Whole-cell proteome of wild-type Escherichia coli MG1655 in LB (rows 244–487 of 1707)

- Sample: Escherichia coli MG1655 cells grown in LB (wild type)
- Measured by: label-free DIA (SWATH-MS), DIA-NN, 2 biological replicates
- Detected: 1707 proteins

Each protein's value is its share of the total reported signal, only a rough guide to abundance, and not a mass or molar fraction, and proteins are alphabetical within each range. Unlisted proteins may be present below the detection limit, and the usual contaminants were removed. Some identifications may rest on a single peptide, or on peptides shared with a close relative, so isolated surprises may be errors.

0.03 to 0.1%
- accA, Acetyl-coenzyme A carboxylase carboxyl transferase subunit alpha
- accC, Biotin carboxylase
- aceB, Malate synthase A
- acrA, Multidrug efflux pump subunit AcrA
- acuI, Probable acrylyl-CoA reductase AcuI
- agp, Glucose-1-phosphatase
- ahpF, Alkyl hydroperoxide reductase subunit F
- alaS, Alanine--tRNA ligase
- apt, Adenine phosphoribosyltransferase
- argS, Arginine--tRNA ligase
- aroK, Shikimate kinase 1
- artI, Putative ABC transporter arginine-binding protein 2
- asd, Aspartate-semialdehyde dehydrogenase
- atpG, ATP synthase gamma chain
- atpH, ATP synthase subunit delta
- bamC, Outer membrane protein assembly factor BamC
- bamD, Outer membrane protein assembly factor BamD
- bfr, Bacterioferritin
- bipA, Large ribosomal subunit assembly factor BipA
- borD, Prophage lipoprotein Bor homolog
- btsT, Pyruvate/proton symporter BtsT
- carB, Carbamoyl phosphate synthase large chain
- clpB, Chaperone protein ClpB
- clpP, ATP-dependent Clp protease proteolytic subunit
- clpX, ATP-dependent Clp protease ATP-binding subunit ClpX
- cysS, Cysteine--tRNA ligase
- dacA, D-alanyl-D-alanine carboxypeptidase DacA
- dcp, Dipeptidyl carboxypeptidase
- ddlA, D-alanine--D-alanine ligase A
- deoB, Phosphopentomutase
- dksA, RNA polymerase-binding transcription factor DksA
- dnaJ, Chaperone protein DnaJ
- eco, Ecotin
- elaB, Protein ElaB
- erpA, Iron-sulfur cluster insertion protein ErpA
- fabH, Beta-ketoacyl-[acyl-carrier-protein] synthase III
- fabZ, 3-hydroxyacyl-[acyl-carrier-protein] dehydratase FabZ
- fbp, Fructose-1,6-bisphosphatase class 1
- ffh, Signal recognition particle protein
- folD, Bifunctional protein FolD
- frr, Ribosome-recycling factor
- ftsH, ATP-dependent zinc metalloprotease FtsH
- ftsZ, Cell division protein FtsZ
- fur, Ferric uptake regulation protein
- gadA/gadB, Glutamate decarboxylase alpha
- gadC, Glutamate/gamma-aminobutyrate antiporter
- galF, UTP--glucose-1-phosphate uridylyltransferase
- glf, UDP-galactopyranose mutase
- glmM, Phosphoglucosamine mutase
- glmS, Glutamine--fructose-6-phosphate aminotransferase [isomerizing]
- glnB, Nitrogen regulatory protein P-II 1
- glnH, Glutamine-binding periplasmic protein
- glnS, Glutamine--tRNA ligase
- gloA, Lactoylglutathione lyase
- glpD, Aerobic glycerol-3-phosphate dehydrogenase
- gltX, Glutamate--tRNA ligase
- glyQ, Glycine--tRNA ligase alpha subunit
- gnsA/gnsB, Protein GnsA
- gnsB, Protein GnsB
- greA, Transcription elongation factor GreA
- grxC, Glutaredoxin 3
- grxD, Glutaredoxin 4
- gyrB, DNA gyrase subunit B
- hchA, Protein/nucleic acid deglycase 1
- hdhA, 7alpha-hydroxysteroid dehydrogenase
- hemB, Delta-aminolevulinic acid dehydratase
- hflC, Modulator of FtsH protease HflC
- hflK, Modulator of FtsH protease HflK
- hinT, Purine nucleoside phosphoramidase
- hldD, ADP-L-glycero-D-manno-heptose-6-epimerase
- hldE, Bifunctional protein HldE
- hslV, ATP-dependent protease subunit HslV
- ileS, Isoleucine--tRNA ligase
- iscU, Iron-sulfur cluster assembly scaffold protein IscU
- katE, Catalase HPII
- lacZ, Beta-galactosidase
- leuS, Leucine--tRNA ligase
- lipA, Lipoyl synthase
- lldD, L-lactate dehydrogenase
- lon, Lon protease
- lptA, Lipopolysaccharide export system protein LptA
- lrp, Leucine-responsive regulatory protein
- luxS, S-ribosylhomocysteine lyase
- maeB, NADP-dependent malic enzyme
- malK, Maltose/maltodextrin import ATP-binding protein MalK
- manA, Mannose-6-phosphate isomerase
- mdoG, Glucans biosynthesis protein G
- metG, Methionine--tRNA ligase
- minE, Cell division topological specificity factor
- mipA, MltA-interacting protein
- mlaC, Intermembrane phospholipid transport system binding protein MlaC
- moaB, Molybdenum cofactor biosynthesis protein B
- mreB, Cell shape-determining protein MreB
- mrp, Iron-sulfur cluster carrier protein
- mtnN, 5'-methylthioadenosine/S-adenosylhomocysteine nucleosidase
- nagB, Glucosamine-6-phosphate deaminase
- nanE, Putative N-acetylmannosamine-6-phosphate 2-epimerase
- narH/narY, Respiratory nitrate reductase 1 beta chain
- narL, Nitrate/nitrite response regulator protein NarL
- nfsB, Oxygen-insensitive NAD(P)H nitroreductase
- nrdA, Ribonucleoside-diphosphate reductase 1 subunit alpha
- nrdD, Anaerobic ribonucleoside-triphosphate reductase
- nuoA, NADH-quinone oxidoreductase subunit A
- nuoC, NADH-quinone oxidoreductase subunit C/D
- nuoE, NADH-quinone oxidoreductase subunit E
- nuoF, NADH-quinone oxidoreductase subunit F
- nuoG, NADH-quinone oxidoreductase subunit G
- nuoI, NADH-quinone oxidoreductase subunit I
- nusA, Transcription termination/antitermination protein NusA
- nusG, Transcription termination/antitermination protein NusG
- ompF, Outer membrane porin F
- ompT, Protease 7
- panB, 3-methyl-2-oxobutanoate hydroxymethyltransferase
- pepB, Peptidase B
- pepN, Aminopeptidase N
- pepQ, Xaa-Pro dipeptidase
- pepT, Peptidase T
- pfkA, ATP-dependent 6-phosphofructokinase isozyme 1
- pgl, 6-phosphogluconolactonase
- pgm, Phosphoglucomutase
- pheS, Phenylalanine--tRNA ligase alpha subunit
- ppsA, Phosphoenolpyruvate synthase
- preT, NAD-dependent dihydropyrimidine dehydrogenase subunit PreT
- prfB, Peptide chain release factor RF2
- proQ, RNA chaperone ProQ
- proS, Proline--tRNA ligase
- purC, Phosphoribosylaminoimidazole-succinocarboxamide synthase
- pyrC, Dihydroorotase
- pyrH, Uridylate kinase
- raiA, Ribosome-associated inhibitor A
- rbfA, 30S ribosome-binding factor
- rfbA/rffH, Glucose-1-phosphate thymidylyltransferase 1
- rfbB, dTDP-glucose 4,6-dehydratase 1
- rfbD, dTDP-4-dehydrorhamnose reductase
- ribE, 6,7-dimethyl-8-ribityllumazine synthase
- rne, Ribonuclease E
- rpmI, Large ribosomal subunit protein bL35
- rpoD, RNA polymerase sigma factor RpoD
- rpoZ, DNA-directed RNA polymerase subunit omega
- rraA, Regulator of ribonuclease activity A
- sdhA, Succinate dehydrogenase flavoprotein subunit
- sdhB, Succinate dehydrogenase iron-sulfur subunit
- secA, Protein translocase subunit SecA
- secY, Protein translocase subunit SecY
- selD, Selenide, water dikinase
- slyD, FKBP-type peptidyl-prolyl cis-trans isomerase SlyD
- speA, Biosynthetic arginine decarboxylase
- sra, Stationary-phase-induced ribosome-associated protein
- srlB, PTS system glucitol/sorbitol-specific EIIA component
- ssb, Single-stranded DNA-binding protein
- sspA, Stringent starvation protein A
- stpA, DNA-binding protein StpA
- surA, Chaperone SurA
- talA/talB, Transaldolase A
- tdcB, L-threonine dehydratase catabolic TdcB
- tdcE, PFL-like enzyme TdcE
- tdcF, Putative reactive intermediate deaminase TdcF
- tdh, L-threonine 3-dehydrogenase
- thrC, Threonine synthase
- tnaB, Low affinity tryptophan permease
- tolB, Tol-Pal system protein TolB
- tolC, Outer membrane protein TolC
- trkG/clpB, Trk system potassium uptake protein TrkG
- trmB, tRNA (guanine-N(7)-)-methyltransferase
- trxB, Thioredoxin reductase
- tsx, Nucleoside-specific channel-forming protein Tsx
- tyrS, Tyrosine--tRNA ligase
- ubiK, Ubiquinone biosynthesis accessory factor UbiK
- ucpA, Oxidoreductase UcpA
- udp, Uridine phosphorylase
- uspA, Universal stress protein A
- uspF, Universal stress protein F
- uxaC, Uronate isomerase
- uxuA, Mannonate dehydratase
- valS, Valine--tRNA ligase
- wzzB, Chain length determinant protein
- yaeH, UPF0325 protein YaeH
- yajG, Uncharacterized lipoprotein YajG
- ybeD, UPF0250 protein YbeD
- ybeZ, PhoH-like protein
- ybiS, Probable L,D-transpeptidase YbiS
- ybjP, Uncharacterized lipoprotein YbjP
- yccJ, Uncharacterized protein YccJ
- ychF, Ribosome-binding ATPase YchF
- ydeN, Uncharacterized sulfatase YdeN
- ydfG, NADP-dependent 3-hydroxy acid dehydrogenase YdfG
- ydgH, Protein YdgH
- yeaD, Putative glucose-6-phosphate 1-epimerase
- yebC, Probable transcriptional regulatory protein YebC
- yedF, Putative sulfur carrier protein YedF
- yeiP, Elongation factor P-like protein
- ygaM, Uncharacterized protein YgaM
- ygfZ, tRNA-modifying protein YgfZ
- yggE, Uncharacterized protein YggE
- yggX, Probable Fe(2+)-trafficking protein
- yhbY, RNA-binding protein YhbY
- yibN, Uncharacterized protein YibN
- yihD, Protein YihD
- ypdA/clpB/cusC, Sensor histidine kinase YpdA
- yqhD, NADPH-dependent aldehyde reductase YqhD
- zapG, Z-ring associated protein G
- zwf, Glucose-6-phosphate 1-dehydrogenase

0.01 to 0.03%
- bglA, 6-phospho-beta-glucosidase BglA
- btuB, Vitamin B12 transporter BtuB
- can, Carbonic anhydrase 2
- cpxR, Transcriptional regulatory protein CpxR
- cyoA, Cytochrome bo(3) ubiquinol oxidase subunit 2
- dadA, D-amino acid dehydrogenase
- dmsA, Dimethyl sulfoxide reductase DmsA
- fbaB, Fructose-bisphosphate aldolase class 1
- fdnH/fdoH, Formate dehydrogenase, nitrate-inducible, iron-sulfur subunit
- fre, NAD(P)H-flavin reductase
- gadB, Glutamate decarboxylase beta
- guaC, GMP reductase
- hisS, Histidine--tRNA ligase
- hslO, 33 kDa chaperonin
- lepA, Elongation factor 4
- melA, Alpha-galactosidase
- mlaA, Intermembrane phospholipid transport system lipoprotein MlaA
- mprA, Transcriptional repressor MprA
- nfuA, Fe/S biogenesis protein NfuA
- nusB, Transcription antitermination protein NusB
- ompR, DNA-binding dual transcriptional regulator OmpR
- pepP, Xaa-Pro aminopeptidase
- pntA, NAD(P) transhydrogenase subunit alpha
- ppc, Phosphoenolpyruvate carboxylase
- ppiD, Periplasmic chaperone PpiD
- prfC, Peptide chain release factor RF3
- prlC, Oligopeptidase A
- pspE, Thiosulfate sulfurtransferase PspE
- ptsG, PTS system glucose-specific EIICB component
- purB, Adenylosuccinate lyase
- rapA, RNA polymerase-associated protein RapA
- rluD, Ribosomal large subunit pseudouridine synthase D
- seqA, Negative modulator of initiation of replication
- serC, Phosphoserine aminotransferase
- speB, Agmatinase
- sthA, Soluble pyridine nucleotide transhydrogenase
- tatA, Sec-independent protein translocase protein TatA
- trpS, Tryptophan--tRNA ligase
- ubiE, Ubiquinone/menaquinone biosynthesis C-methyltransferase UbiE
- wbbI, Beta-1,6-galactofuranosyltransferase WbbI
- yjdM, Protein YjdM
- ynjE, Thiosulfate sulfurtransferase YnjE